## Drosophila melanogaster AB hydrolase-1 domain-containing protein (Dmel\CG15879)

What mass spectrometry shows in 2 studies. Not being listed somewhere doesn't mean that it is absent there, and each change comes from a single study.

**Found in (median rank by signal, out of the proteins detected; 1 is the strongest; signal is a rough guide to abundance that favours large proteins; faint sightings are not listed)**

  larva	no. 2100 of 5100 (2 studies, 1900 to 2300)
  prepupa	no. 4200 of 6900 (1 study)

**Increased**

  POLγ exonuclease-deficient mtDNA mutator vs tamas wild-type control — fat body of third instar Drosophila melanogaster larvae — 2.7x (n=4)